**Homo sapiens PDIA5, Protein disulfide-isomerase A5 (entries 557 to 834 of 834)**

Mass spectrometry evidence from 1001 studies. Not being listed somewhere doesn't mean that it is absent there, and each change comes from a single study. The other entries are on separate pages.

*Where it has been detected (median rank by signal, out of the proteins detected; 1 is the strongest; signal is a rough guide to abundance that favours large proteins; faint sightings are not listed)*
iPSC-derived dopaminergic neurons: rank 4000 of 8800 (1 study)
T2 cells: rank 2900 of 4700 (1 study)
left atrium: rank 3100 of 5300 (1 study)
PNT1A cells: rank 3100 of 5300 (1 study)
luminal progenitor cells: rank 3300 of 5800 (1 study)
IMR-90 cells: rank 3800 of 7500 (1 study)
Ramos cells: rank 3600 of 6700 (2 studies, 3300 to 3900)
HAP1 cells: rank 3700 of 7100 (9 studies, middle half 3400 to 4400)
DLD-1 cells: rank 3600 of 6600 (5 studies, 1700 to 4000)
microglia: rank 3800 of 7200 (1 study)
A549-ACE2 cells: rank 3300 of 5700 (3 studies, 2200 to 3900)
HEK293T cells: rank 3500 of 6400 (25 studies, middle half 2900 to 4100)
skin organoid epidermis: rank 3700 of 7100 (1 study)
pluripotent stem cell-derived neurons: rank 2800 of 4100 (1 study)
SK-N-BE(2)-C cells: rank 3000 of 4700 (1 study)
HLE-B3 cells: rank 3000 of 4600 (1 study)
neurons: rank 3400 of 5800 (1 study)
jejunal enteroids: rank 3700 of 6700 (1 study)
iPSC-derived midbrain progenitor cells: rank 3700 of 6700 (1 study)
CD4+ CAR-T cells: rank 3200 of 5100 (1 study)
jejunal enterocytes: rank 3500 of 6200 (1 study)
neural stem cells: rank 4100 of 8400 (2 studies, 3800 to 4500)
organotypic epidermis: rank 3700 of 6700 (1 study)
SH-SY5Y cells: rank 4100 of 8400 (9 studies, middle half 3600 to 4300)
Huh7 xenograft tumor (Homo sapiens with Mus musculus): rank 3000 of 4400 (1 study)
iPSC-derived macrophages: rank 3400 of 5300 (3 studies, 2300 to 4000)
jejunal mucosa: rank 3700 of 6400 (1 study)
T-REx-293 cells: rank 4400 of 8900 (1 study)
DU145 cells: rank 3700 of 6200 (2 studies, 3600 to 3900)
A549 cells (Homo sapiens with Human adenovirus C serotype 5): rank 3600 of 5600 (1 study)
Burkitt lymphoma tumor: rank 3400 of 4900 (1 study)
heart left ventricle: rank 4200 of 6800 (2 studies, 3500 to 4900)
A549-ACE2 cells (Homo sapiens with Severe acute respiratory syndrome-related coronavirus): rank 3800 of 5700 (1 study)
LM2 cells: rank 4400 of 7400 (1 study)
Mast97 cells: rank 4800 of 8700 (1 study)
blastocyst: rank 3900 of 5800 (1 study)
soleus muscle: rank 3900 of 5800 (1 study)
NB1 cells: rank 4800 of 8300 (2 studies, 4100 to 5500)
EBC-1 cells: rank 4400 of 7100 (1 study)
myocardium: rank 4100 of 6000 (1 study)
MAST109 cells: rank 5100 of 8700 (1 study)
SEM cells: rank 5000 of 8100 (1 study)
hTERT RPE-1 cells: rank 5000 of 7100 (3 studies, 2300 to 5200)
OCI-Ly1 cells: rank 5500 of 7900 (1 study)

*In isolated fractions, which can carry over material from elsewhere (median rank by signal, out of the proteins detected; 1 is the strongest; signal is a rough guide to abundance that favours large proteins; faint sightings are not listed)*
liver, microsomes: rank 250 of 3800 (1 study)
HEK293T cells, REEP5-positive ER membrane vesicles: rank 290 of 3700 (1 study)
liver, low-speed pellet: rank 390 of 3600 (1 study)
platelets, secretome: rank 280 of 1900 (1 study)
aorta, heparin cation exchange peak: rank 310 of 1900 (1 study)
blood plasma, depleted of abundant proteins: rank 480 of 3500 (2 studies, 310 to 650)
ARPE-19 cells, late endosomes: rank 410 of 2400 (1 study)
engineered vascular tissue, ECM-enriched extract (guanidine): rank 770 of 7800 (1 study)
L363 cells, cell surface: rank 520 of 3000 (1 study)
metastatic melanoma tissue, extracellular vesicles: rank 750 of 6000 (1 study)
iPSC-derived cardiac fibroblast matrix, decellularized extracellular matrix: rank 750 of 5700 (1 study)
trophectoderm stem cells, nanovesicles: rank 470 of 2100 (1 study)
engineered vascular tissue, soluble extract: rank 940 of 8100 (1 study)
blood plasma, extracellular vesicles: rank 570 of 2700 (2 studies, 500 to 650)
fibroblasts, nucleus (Homo sapiens with Murine respirovirus): rank 930 of 6600 (1 study)
HL-60 cells, nucleus: rank 500 of 1900 (1 study)
myeloma plasma cells, cell surface: rank 530 of 2000 (1 study)
fibroblasts, nucleus: rank 960 of 6600 (1 study)
ARPE-19 cells, early endosomes: rank 610 of 2600 (1 study)
fibroblasts, organelles: rank 1000 of 6700 (1 study)
pancreatic cancer cell lines, cell surface: rank 760 of 3600 (1 study)
HCT116 cells, nucleus: rank 670 of 2700 (1 study)
Caco-2 cells, membranes: rank 670 of 2600 (1 study)
fibroblasts, mitochondria: rank 640 of 2300 (1 study)
fibroblasts, organelles (Homo sapiens with Murine respirovirus): rank 1100 of 6700 (1 study)
HAP1 cells, nucleus: rank 660 of 2400 (1 study)
pancreatic cancer cell lines, nucleus: rank 720 of 2800 (1 study)
TOM-1 cells, cell surface: rank 680 of 2300 (1 study)
brain microvascular endothelial cells, extracellular vesicles: rank 770 of 2900 (1 study)
glioblastoma cells, mitochondria-associated membranes: rank 1300 of 7500 (1 study)
foreskin fibroblasts, cytoplasm: rank 1100 of 5900 (1 study)
HEK293T cells, microsomes: rank 1200 of 6400 (1 study)
PC-3 cells, extracellular vesicles: rank 1000 of 3600 (1 study)
plasma cells, cell surface: rank 1000 of 3500 (1 study)
PC-3 cells, membranes: rank 1300 of 4600 (1 study)
IMR-90 cells, insoluble fraction: rank 1700 of 7300 (1 study)
A549 cells, early endosomes (Homo sapiens with Influenza A virus): rank 2000 of 7400 (1 study)

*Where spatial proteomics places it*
endoplasmic reticulum: U2OS cells, Flp-In 293 cells, MRC-5 cells, fibroblasts, HFFF2 cells, liver, HEK293 cells, SGBS adipocytes, THP-1 cells, iNeurons, CFBE41o- cells, A549 cells

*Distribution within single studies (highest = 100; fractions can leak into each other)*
thyroid cancer cells 100, endometrium cancer cell lines 68, prostate cancer cell lines 64, soft tissue cancer cell lines 61, down to haematopoietic and lymphoid cancer cell lines 29
HBMEC/ciB cells crude membranes 100, HBMEC/ciB cells plasma membrane 71, hCMEC/D3 cells crude membranes 51, hCMEC/D3 cells plasma membrane 37
HCC1569 cells 100, BT-549 cells 76, HCC70 cells 48, HCC1187 cells 41, down to SK-BR-3 cells 32
hepatocytes 100, hepatic stellate cells 20, liver sinusoidal endothelial cells 17, Kupffer cells 17
foreskin fibroblasts 100, embryoid bodies 44, induced pluripotent stem cells 43
HT-29 cells 100, induced pluripotent stem cells 82, RKO cells 23
embryoid bodies 100, foreskin fibroblasts 84, embryonic stem cells 57
TOM-1 cells cell surface 100, BV-173 cells cell surface 85, EBV B lymphoblastoid cells cell surface 16, RS4;11 cells cell surface 9, down to SUP-B15 cells cell surface 8
ME-1 cells 100, SET-2 cells 48, Kasumi-1 cells 46, MM1 cells 42, down to RS4;11 cells 4
RPMI-7951 cells 100, SK-MEL-3 cells 70, G-361 cells 60, SH-4 cells 49, down to A375 cells 26
ALL-PO cells 100, PEER cells 100, TMD5 cells 84, TANOUE cells 81, down to P30-OHKUBO cells 19
SU.86.86 cells 100, KYSE-270 cells 78, COR-L24 cells 35, TT cells 28
foreskin fibroblasts 100, embryonic stem cells 13, 2102Ep cells 4
Caco-2 cells membranes 100, PNT2 cells membranes 20
iPSC-derived endothelial cells 100, HUVEC 97, induced pluripotent stem cells 20
fractions of trophectoderm stem cells: nanovesicles 100, whole 82, extracellular vesicles 28
stromal vascular fraction 100, white adipose tissue 49, adipocytes 27
HCT116 cells 100, U2OS cells 59, HEK293T cells 49, RPE1 cells 37
HepG2 cells 100, Huh7 cells 89, PLC/PRF/5 cells 87, HuH-6 cells 73, down to HLE cells 16
A431 cells 100, NCI-H1975 cells 41, MCF7 cells 37, K562 cells 34, down to SK-MEL-147 cells 18
MIA PaCa-2 cells 100, PANC-1 cells 98, SW1990 cells 80, Panc 10.05 cells 57, down to AsPC-1 cells 29
HepG2 cells 100, Huh7 cells 89, PLC/PRF/5 cells 87, Huh-6 cells 73, down to HLE cells 16
NLF cells 100, NBL-S cells 77, SH-SY5Y cells 41
GIN28 cells 100, GIN31 cells 42, astrocytes 19, GIN8 cells 18
GIN28 cells membranes 100, GIN31 cells membranes 83, GIN8 cells membranes 34, astrocytes membranes 19
pancreatic stellate cells 100, PANC-1 and stellate cell co-culture 38, PANC-1 cells 30
pancreatic stellate cells 100, PANC-1 and stellate cell co-culture 33, PANC-1 cells 22
KURAMOCHI cells 100, OVSAHO cells 81, IGROV1 cells 70, CaOV3 cells 68, down to A2780 cells 23
BT-549 cells 100, MCF10A cells 46, MDA-MB-231 cells 3
fractions of HEK293T cells: REEP5-positive ER membrane vesicles 100, microsomes 20, whole 9
fractions of HEK293T cells: SEC61b-positive ER membrane vesicles 100, microsomes 35, whole 14
fractions of MDA-MB-231 cells: motile vesicles 100, large extracellular vesicles 75, blebbisomes 56, small extracellular vesicles 15

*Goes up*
6 Gy irradiation (48 h) vs untreated, in PBRM1 knockout cells, in human 1BR3-hTERT immortalized fibroblasts: 1.8-fold (n=2)
22Rv1 prostate cancer cells vs benign RWPE-1 cells, both in MEM, in human 22Rv1 prostate cancer cells vs human RWPE-1 benign prostate epithelial cells: 3.2-fold (n=3)
PR8 virus with NS1 F103/M106 infection vs mock, in human A549 cells: 1.6-fold (n=6)
doxycycline-induced EWSR1-FLI1 knockdown vs untreated, in human A673 Ewing sarcoma cells with doxycycline-inducible EWSR1-FLI1 shRNA: 1.7-fold (n=3)
EBV infection (2 days) vs uninfected, in primary B cells isolated from human peripheral blood and cultured: 1.6-fold (n=3)
EBV infection (4 days) vs uninfected, in primary B cells isolated from human peripheral blood and cultured: 1.9-fold (n=3)
EBV infection (7 days) vs uninfected, in primary B cells isolated from human peripheral blood and cultured: 3-fold (n=3)
EBV infection (14 days) vs uninfected, in primary B cells isolated from human peripheral blood and cultured: 4.6-fold (n=3)
EBV infection (28 days) vs uninfected, in primary B cells isolated from human peripheral blood and cultured: 5-fold (n=3)
paraquat (100 µM, 24 h) vs untreated, in primary human brain microvascular endothelial cells: 1.5-fold (n=3)
triple-negative breast tumor vs matched adjacent non-tumor tissue, in surgically resected breast tissue from patients with triple-negative breast cancer: 2.1-fold (n=9)
BT-549 triple-negative breast cancer cells vs non-tumorigenic MCF-10A cells, in human BT-549 breast cancer cells vs human MCF-10A breast epithelial cells: 2.1-fold (n=9)
tazemetostat vs DMSO, wild-type HIV-1 infection, in human CD4+ T cells infected in vitro with wild-type HIV-1: 1.7-fold (n=6)
day 120 vs day 0 of differentiation, in human cerebral organoids derived from stem cells: 1.3-fold (n=4)
embryoid body differentiation vs undifferentiated stem cells, in embryoid bodies differentiated from human HS980 embryonic stem cells vs human HS980 embryonic stem cells: 1.7-fold (n=3)
Barrett's esophagus vs normal esophagus, in esophageal biopsies from humans: 3.9-fold (n=5)
doxycycline-induced EWSR1-FLI1 knockdown vs untreated, in human EW-22 Ewing sarcoma cells with doxycycline-inducible EWSR1-FLI1 shRNA: 1.8-fold (n=3)
YRDC knockdown vs control knockdown, both in high threonine medium, in human GSC456 glioblastoma stem cells: 1.4-fold (n=4)
E326K GCase overexpression vs empty vector, in human Flp-In T-REx HEK293 cells inducibly expressing V5-FLAG-tagged GCase or empty vector: 1.3-fold (n=2)
COX6B1 knockout vs wild type, in human HEK293 cells: 2.2-fold (n=3)
ATP5F1B knockout vs wild type, in human HEK293 cells: 2.2-fold (n=3)
SDHA knockout vs control, in human HEK293 cells: 2-fold (n=3)
DMAC1 knockout vs wild type, in human HEK293T cells: 1.7-fold (n=3)
day 12 of hepatogenic differentiation vs day 0 undifferentiated, in human induced pluripotent stem cells undergoing hepatogenic differentiation: 7.6-fold (n=4)
day 12 of HC3X differentiation vs day 0 undifferentiated, in human induced pluripotent stem cells undergoing hepatogenic differentiation: 10-fold (n=4)
day 20 of HC3X differentiation vs day 0 undifferentiated, in human induced pluripotent stem cells undergoing hepatogenic differentiation: 10-fold (n=4)
venetoclax-azacitidine resistant subline vs parental, in human HL-60 acute myeloid leukemia cells: 2.1-fold (n=4)
RSL3 vs vehicle (DMSO), in human HT-1080 fibrosarcoma cells: 1.3-fold (n=3)
PHD2 and GSTP1 double knockout vs control, in human HT29 colorectal cancer cells: 1.7-fold (n=3)
ionizing radiation-induced senescence vs proliferating cells, in human hTERT RPE-1 retinal pigment epithelial cells: 2.9-fold (n=4)
serum starvation (0.01% FBS, 1 day) vs complete medium, in proliferative early-passage human IMR90 lung fibroblasts: 1.5-fold (n=3)
induced hepatocytes vs iPSCs, both control, in induced hepatocytes differentiated from human iPSCs in culture vs human induced pluripotent stem cells: 9.4-fold (n=5)
FAM134A/B/C, TEX264 and CCPG1 quintuple knockout vs wild type, in day-12 induced neurons derived from human H9 embryonic stem cells: 1.5-fold (n=3)
ATG12 knockout vs wild type, in human H9 embryonic stem cell-derived induced neurons at day 20 of differentiation: 1.5-fold (n=4)
day 7 of neuronal induction vs undifferentiated iPSCs, in human iPSC-derived cells carrying doxycycline-inducible NGN2, cultured feeder-free: 4.7-fold (n=3)
day 14 of neuronal induction vs undifferentiated iPSCs, in human iPSC-derived cells carrying doxycycline-inducible NGN2, cultured feeder-free: 3.6-fold (n=3)
aneurysm tissue without thrombus vs control aorta, in infrarenal abdominal aorta tissue from human adults: 1.9-fold (n=5)
iPSC-derived endothelial cells (day 21) vs undifferentiated iPSCs, in human iPSC-derived endothelial cells vs human induced pluripotent stem cells: 5-fold (n=3)
day 17 of differentiation vs day 0, in human induced pluripotent stem cells differentiated into keratinocytes in culture: 2.5-fold (n=5)
day 3 of neuronal differentiation vs undifferentiated iPSCs, in human KOLF2.1J iPSCs differentiated into neurons in culture: 3-fold (n=5)
day 7 of neuronal differentiation vs undifferentiated iPSCs, in human KOLF2.1J iPSCs differentiated into neurons in culture: 2.5-fold (n=5)
day 10 of neuronal differentiation vs undifferentiated iPSCs, in human KOLF2.1J iPSCs differentiated into neurons in culture: 1.6-fold (n=5)
day 3 vs day 0 of doxycycline-induced NGN3 differentiation, in human NGN3-inducible iPSC-derived neurons (NGN3m line) differentiated in culture: 3.9-fold (n=3)
day 5 vs day 0 of doxycycline-induced NGN3 differentiation, in human NGN3-inducible iPSC-derived neurons (NGN3m line) differentiated in culture: 5.3-fold (n=3)
day 4 of differentiation vs day 0 iPSCs, in human Ff-I01 iPSCs differentiated into hepatocyte-like cells in 2D culture: 2.9-fold (n=2)
day 7 of differentiation vs day 0 iPSCs, in human Ff-I01 iPSCs differentiated into hepatocyte-like cells in 2D culture: 3-fold (n=3)
day 9 of differentiation vs day 0 iPSCs, in human Ff-I01 iPSCs differentiated into hepatocyte-like cells in 2D culture: 2.9-fold (n=3)
day 11 of differentiation vs day 0 iPSCs, in human Ff-I01 iPSCs differentiated into hepatocyte-like cells in 2D culture: 4.3-fold (n=3); this study has 3 more such comparisons
PMA vs untreated, in SNORD98-inactivated cells, in human K562 cells with SNORD98 gene inactivated: 1.6-fold (n=4)
PMA vs untreated, in SNORD91A-inactivated cells, in human K562 cells with SNORD91A gene inactivated: 1.7-fold (n=4)
LIN28A overexpression vs empty vector, in human K562 cells stably transduced with a lentiviral vector: 1.3-fold (n=3)
day 34 vs day 22 of differentiation, in kidney organoids differentiated from human induced pluripotent stem cells: 1.8-fold (n=3)
TGF-β1 (72 h) vs untreated, in culture medium of human kidney PDGFRβ+ mesenchymal cells: 1.4-fold (n=3)
TGF-β1 (96 h) vs untreated, in culture medium of human kidney PDGFRβ+ mesenchymal cells: 1.6-fold (n=3)
differentiation day 4 (96 h) vs proliferating myoblasts (day -1), in immortalized human KM155C25 skeletal muscle satellite cells: 1.3-fold (n=3)
hepatocellular carcinoma vs intrahepatic cholangiocarcinoma on normal liver, in fresh-frozen tumour tissue from patients with liver or bile duct cancers: 3-fold (n=6)
LNCaP prostate cancer cells vs benign RWPE-1 cells, both in MEM, in human LNCaP prostate cancer cells vs human RWPE-1 benign prostate epithelial cells: 4.3-fold (n=3)
10 nM R1881 vs ethanol vehicle, in human LNCaP cells grown in charcoal-stripped serum medium: 2-fold (n=3)
compound T (48 h) vs DMSO, in human LNCaP cells: 1.5-fold (n=3)
TGF-β1 (10 days) vs untreated, in human MCF10A cells: 2.4-fold (n=2)
hypoxia (1% O2) vs normoxia, in mitochondria isolated from human MCF-7 cells: 2.7-fold
palbociclib (7 days) vs DMSO, in serum-containing medium, in human MDA-MB-231 breast cancer cells: 2.4-fold (n=2)
palbociclib (7 days) vs DMSO, serum-free medium for the last 24 h, in human MDA-MB-231 breast cancer cells: 2.4-fold (n=3)
E14 (1 µM, 18 h) vs DMSO, in human MM.1S multiple myeloma cells: 1.7-fold (n=4)
doxycycline-induced CDS2 knockout vs DMSO vehicle, in human OMM2.5 uveal melanoma cells expressing Cas9 with a doxycycline-inducible CDS2 sgRNA: 1.5-fold (n=3)
RMC-7977 (168 h) vs DMSO, in human PANC-1 pancreatic cancer cells: 2.1-fold (n=3)
day 59 duct-like organoids vs day 13 pancreatic progenitors, in pancreatic cells differentiated in vitro from human embryonic stem cell line HUES8: 1.8-fold (n=3)
500 nM brequinar (7 days) vs DMSO, in human PaTu-8902 pancreatic cancer cells: 1.4-fold (n=3)
5 uM brequinar (7 days) vs DMSO, in human PaTu-8902 pancreatic cancer cells: 1.5-fold (n=3)
5 uM brequinar (24 h) vs DMSO, in human PaTu-8988T pancreatic cancer cells: 1.5-fold (n=3)
PC3 prostate cancer cells vs benign RWPE-1 cells, both in MEM, in human PC3 prostate cancer cells vs human RWPE-1 benign prostate epithelial cells: 4.1-fold (n=3)
compound T (48 h) vs DMSO, in human PC3 cells: 1.8-fold (n=3)
doxycycline-induced EWSR1-FLI1 knockdown vs untreated, in human RD-ES Ewing sarcoma cells with doxycycline-inducible EWSR1-FLI1 shRNA: 1.9-fold (n=3)
day 3 vs day 0 of neuronal induction, 2D culture, in human ReNcell neural stem cells differentiated into neurons: 1.4-fold (n=2)
day 8 vs day 0 of neuronal induction, 2D culture, in human ReNcell neural stem cells differentiated into neurons: 2.1-fold (n=2)
day 18 vs day 0 of neuronal induction, 2D culture, in human ReNcell neural stem cells differentiated into neurons: 2.3-fold (n=2)
day 8 vs day 0 of neuronal induction, 3D culture, in human ReNcell neural stem cells differentiated into neurons: 1.7-fold (n=2)
day 18 vs day 0 of neuronal induction, 3D culture, in human ReNcell neural stem cells differentiated into neurons: 1.9-fold (n=2)
palbociclib 6 days vs 2 days, in human RPE1 cells arrested in G1 with palbociclib: 1.7-fold (n=3)
FT671 vs DMSO, undifferentiated, in human SH-SY5Y neuroblastoma cells: 1.6-fold (n=3)
retinoic acid in 10% FBS for 6 days vs undifferentiated, in human SH-SY5Y neuroblastoma cells: 3.5-fold (n=3)
retinoic acid then retinoic acid plus TPA in 10% FBS for 6 days vs undifferentiated, in human SH-SY5Y neuroblastoma cells: 3.8-fold (n=3)
FB23-2 (8 µM, 24 h) vs DMSO, in patient-derived SU-DIPGXIII diffuse midline glioma cells: 4.6-fold (n=3)
hypoxia vs normoxia, both at pH 6.4, in human SW1222 colorectal cancer cells: 1.8-fold (n=3)
acidic pH 6.4 vs pH 7.4, both in hypoxia, in human SW1222 colorectal cancer cells: 1.5-fold (n=3)
20 nm ammonium gold nanoparticles (15 µg/mL, 24 h) vs untreated, in undifferentiated human THP-1 monocytic cells: 1.5-fold (n=3)
MVA infection (12 h) vs mock-infected (12 h), in PMA-differentiated human THP-1 macrophages: 1.5-fold (n=2)
MVA infection with cytosine arabinoside (12 h) vs mock-infected (12 h), in PMA-differentiated human THP-1 macrophages: 1.4-fold (n=2)
CPSF6 knockdown vs non-silencing control, both at 39 °C, in human U-2 OS osteosarcoma cells: 1.5-fold (n=4)
DON vs untreated, in human U937 promonocytic cells: 1.3-fold (n=3)
DON plus prostratin vs untreated, in human U937 promonocytic cells: 1.3-fold (n=3)
etoposide-resistant WERI-ETOR vs parental WERI-RB1, in human WERI-RB1 retinoblastoma cells: 2.9-fold (n=5)
aging vs control, in human WI-38 fibroblast cells: 2.6-fold

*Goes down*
BRAF-inhibitor-resistant A375R vs parental A375, both DMSO-treated, in BRAF-inhibitor-resistant human A375R melanoma cells selected with PLX4032 vs human A375 melanoma cells: 1.7-fold (n=4)
NS1 G184R vs NS1 G184 virus (dsRNA-binding mutant, F103/M106 background), in human A549 cells: 1.6-fold (n=6)
cortical organoids (IDMA medium) vs undifferentiated iPSCs, in 10-week cortical organoids differentiated from human induced pluripotent stem cells vs human induced pluripotent stem cells (UCLiOO017-A-1 line): 4.1-fold (n=3)
cortical organoids (BrainPhys medium) vs undifferentiated iPSCs, in 10-week cortical organoids differentiated from human induced pluripotent stem cells vs human induced pluripotent stem cells (UCLiOO017-A-1 line): 5.8-fold (n=3)
neoplastic parenchyma vs histologically healthy acinar parenchyma, in microdissected parenchymal regions of pancreas from pancreatic ductal adenocarcinoma patients: 1.8-fold (n=9)
HNF4A DNA-binding domain deletion vs wild type, at day 16, in immature hepatocytes (day 16 of differentiation) derived from human embryonic stem cells: 1.8-fold (n=4)
day 1 vs day 0 of neuronal differentiation, in H9 human embryonic stem cells differentiating into induced neurons by NGN2 induction: 2.7-fold (n=2)
day 2 vs day 0 of neuronal differentiation, in H9 human embryonic stem cells differentiating into induced neurons by NGN2 induction: 2.5-fold (n=2)
day 4 vs day 0 of neuronal differentiation, in H9 human embryonic stem cells differentiating into induced neurons by NGN2 induction: 2-fold (n=2)
day 6 vs day 0 of neuronal differentiation, in H9 human embryonic stem cells differentiating into induced neurons by NGN2 induction: 1.6-fold (n=2); this study has 3 more such comparisons
iPSC 201B7 vs parental dermal fibroblasts, in human induced pluripotent stem cells 201B7 vs human dermal fibroblasts HDF1388 in culture: 8.1-fold (n=3)
day 28 of neuronal differentiation vs undifferentiated iPSCs, in human KOLF2.1J iPSCs differentiated into neurons in culture: 1.7-fold (n=5)
chronic BRAF-inhibitor resistant vs parental, both DMSO-treated, in human K029A melanoma cells: 2.9-fold (n=3)
hepatocellular carcinoma tumor vs adjacent non-tumor tissue, in liver tissue from patients with hepatocellular carcinoma: 2.1-fold (n=124)
hepatocellular carcinoma tumor vs matched adjacent non-tumor tissue, in liver tissue of hepatocellular carcinoma patients: 1.7-fold (n=8)
lymphocyte-rich hepatocellular carcinoma vs adjacent normal tissue, in formalin-fixed paraffin-embedded liver tissue from patients with hepatocellular carcinoma: 1.5-fold (n=13)
hepatocellular carcinoma tumor vs adjacent non-tumorous liver, in immune cell-depleted cell pellets (tumor, hepatocyte and stromal cells) from liver tissue of patients with hepatocellular carcinoma: 1.5-fold (n=29)
severe alcohol-related hepatitis vs healthy liver, in RIPA-soluble protein fraction of human liver tissue: 2.1-fold (n=11)
severe alcohol-related hepatitis vs alcohol-related cirrhosis, in RIPA-insoluble protein fraction of human liver tissue: 3.1-fold (n=11)
MDA-MB-231 triple-negative breast cancer cells vs non-tumorigenic MCF-10A cells, in human MDA-MB-231 breast cancer cells vs human MCF-10A breast epithelial cells: 12-fold (n=9)
day 21 neural stem cells vs day 0 iPSCs, in 3D neural stem cell spheroids derived from human SBAD2 iPSCs by neural induction vs human SBAD2 induced pluripotent stem cells: quantified only in hiPSC D0 (n=5)
pancreatoblastoma vs normal, in formalin-fixed paraffin-embedded pancreas tissue from people: 3-fold (n=9)
pancreatic ductal adenocarcinoma vs normal, in formalin-fixed paraffin-embedded pancreas tissue from people: 2.1-fold (n=9)
48 h after enzymatic dissociation vs undissociated monolayer, in human induced pluripotent stem cell-derived retinal pigment epithelium monolayers: 1.6-fold (n=3)
enlarged cells vs contact-inhibited cells, both in palbociclib for 6 days, in human RPE1 cells arrested in G1 with palbociclib: 1.8-fold (n=3)
4 days vs 0 min of differentiation, in human pluripotent stem cells differentiating into cerebral organoids: 1.5-fold (n=4)
8 days vs 0 min of differentiation, in human pluripotent stem cells differentiating into cerebral organoids: 1.8-fold (n=4)
MZ1-resistant vs parental, in human SUM159 breast cancer cells: 1.8-fold (n=4)

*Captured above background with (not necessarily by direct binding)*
PHB2-BirA*-Flag pull-down vs BirA*-Flag alone, in streptavidin pull-downs from human cultured cells expressing BirA*-Flag fusions: 3-fold (n=3)
GSK3B pull-down vs mouse IgG, both DMSO 30 min, in immunoprecipitates from human HCT116 cells: quantified only in GSK3B DMSO (n=4)
AMP-Rlig1 pull-down vs bead control, unstressed cells, in pull-downs with recombinant AMP-Rlig1 from lysates of human HEK293 Rlig1-knockout cells vs pull-downs with beads alone from lysates of human HEK293 Rlig1-knockout cells: quantified only in AMP-Rlig1 (n=3)
K57A-Rlig1 pull-down vs bead control, unstressed cells, in pull-downs with recombinant K57A-Rlig1 from lysates of human HEK293 Rlig1-knockout cells vs pull-downs with beads alone from lysates of human HEK293 Rlig1-knockout cells: quantified only in K57A-Rlig1 (n=3)
GPER1-APEX2 proximity labelling vs APEX2-NES control, in streptavidin pull-downs of biotinylated proteins from human HEK293T cells transiently expressing APEX2 fusion proteins: 4.8-fold (n=3)
GPER1-APEX2 with estradiol vs APEX2-NES control, in streptavidin pull-downs of biotinylated proteins from human HEK293T cells transiently expressing APEX2 fusion proteins: 4.7-fold (n=3)
EMC1-myc (Bpa variants) pull-down vs empty vector control, in anti-myc pull-downs from human HEK293T cells: 2.9-fold (n=4)
673A-MA probe pull-down vs DMSO no-probe control, in streptavidin pull-downs from human cells with doxycycline-induced NRAS Q61R expression after 14 days of senescence induction: quantified only in 673A-MA probe (n=4)
endocytosed biotinylated capture vs control capture, hypoxia, in streptavidin pull-downs from patient-derived glioblastoma culture U3017MG: quantified only in Endocytosed hypoxia (n=3)

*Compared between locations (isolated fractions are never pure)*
embryonal carcinoma cells vs foreskin fibroblasts, in Homo sapiens: 21-fold lower (n=3)
primary adipocytes vs stromal vascular fraction, in Homo sapiens: 3.6-fold lower (n=7)
blood outgrowth endothelial cells vs umbilical vein endothelial cells, both untreated, in Homo sapiens: 2.4-fold higher (n=3)
immune-enriched vs tumor-enriched cellular neighborhood, in archival FFPE triple-negative breast cancer tissue, laser-microdissected cellular neighborhoods: 2.5-fold lower (n=4)
cancer-associated fibroblasts vs cancer cell lines, in Homo sapiens: 2.1-fold higher (n=3)
nucleus vs cytosol, resting cells, in Homo sapiens CD4+ T cells: 4.4-fold higher (n=3)
membrane/organelle fraction vs cytosol, resting cells, in Homo sapiens CD4+ T cells: 3.9-fold higher (n=3)
cultured fibroblasts vs cultured keratinocytes, in Homo sapiens: 2.4-fold higher (n=5)
embryonic stem cells vs foreskin fibroblasts, in Homo sapiens: 7.3-fold lower (n=3)
FOXJ1-positive vs FOXJ1-negative epithelium, in laser-microdissected epithelial cells from human fallopian tube lesions and high-grade serous carcinoma: 2.3-fold lower (n=25)
fibroblasts vs iPSCs, in Homo sapiens: 2.3-fold higher (n=3)
foreskin fibroblasts vs H9 embryonic stem cells, in Homo sapiens: 1.7-fold higher (n=3)
foreskin fibroblasts vs HS980 embryonic stem cells, in Homo sapiens: 1.5-fold higher (n=3)
nuclear vs cytoplasmic fraction, mock-infected, in Homo sapiens foreskin fibroblasts: 4.2-fold lower (n=3)
HBMEC/ciB vs hCMEC/D3 plasma membrane, in Homo sapiens plasma membrane: 1.9-fold higher (n=3)
immortalized HCMEC/D3 cells vs primary HBMVEC, in Homo sapiens: 2.2-fold lower (n=3)
microsomes vs cell lysate, in human HEK293T cells expressing cleavable epitope-tagged REEP5: 2.1-fold higher (n=3)
microsomes vs cell lysate, in human HEK293T cells expressing cleavable epitope-tagged SEC61b: 2.3-fold higher (n=3)
hepatic stellate cells vs hepatocytes, in Homo sapiens: 3.8-fold lower (n=3)
HepG2 cells vs PH5CH hepatocytes, in Homo sapiens: 4.2-fold higher (n=3)
HUVECs vs iPSCs, in Homo sapiens: 4.7-fold higher (n=3)
KURAMOCHI vs NIHOVCAR3 cells, in Homo sapiens: 2.1-fold higher (n=6)
CD44-negative GLAST-negative oligodendrocyte-like cells vs CD44-positive GLAST-positive astrocyte-like cells, in sorted cells of the IDH1-mutant astrocytoma-derived line LGG275 after growth factor withdrawal: 3-fold lower (n=3)
liver sinusoidal endothelial cells vs hepatocytes, in Homo sapiens: 5.9-fold lower (n=3)
MoVes vs small EVs, in extracellular vesicles from human MDA-MB-231 breast cancer cells: 6.8-fold higher (n=3)
nucleus vs cytosol, in human neural stem cells: 1.5-fold higher (n=4)
hSYN1::dTomato+ neurons vs SOX2::EGFP+ progenitors at day 90, in Homo sapiens: 1.5-fold lower (n=3)
islets vs exocrine tissue, non-pregnant, in Homo sapiens: 2.9-fold lower (n=6)
RKO cells vs iPSCs, in Homo sapiens: 3.6-fold lower (n=3)
fibroblast-like synoviocytes vs mesenchymal stromal cells, in Homo sapiens: 2.2-fold higher (n=5)
extracellular vesicles vs whole cell lysate, in Homo sapiens trophectoderm stem cells: 2.7-fold lower (n=6)
whole adipose tissue vs stromal vascular fraction, in Homo sapiens: 2-fold lower (n=7)

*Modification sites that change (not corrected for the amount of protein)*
K460 acetylation (Q14554): MS-275 (3 µM, 24 h) vs untreated, in human HAP1 cells: 1.4-fold higher (n=3)
Y481 phosphotyrosine (Q14554): CRP-XL (10 µg/ml, 5 min) vs resting, in washed blood platelets from healthy adult volunteers: 2.2-fold lower (n=5)